## HNF4A (Hepatocyte nuclear factor 4 alpha), Sus scrofa [A0A287B2X7]

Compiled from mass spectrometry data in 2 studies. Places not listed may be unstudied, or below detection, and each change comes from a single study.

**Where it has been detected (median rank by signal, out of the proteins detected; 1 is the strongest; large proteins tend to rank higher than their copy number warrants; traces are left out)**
• ileum	rank 1700 of 3300 (1 study)
• jejunum	rank 2100 of 3500 (1 study)
• liver	rank 3200 of 5600 (1 study)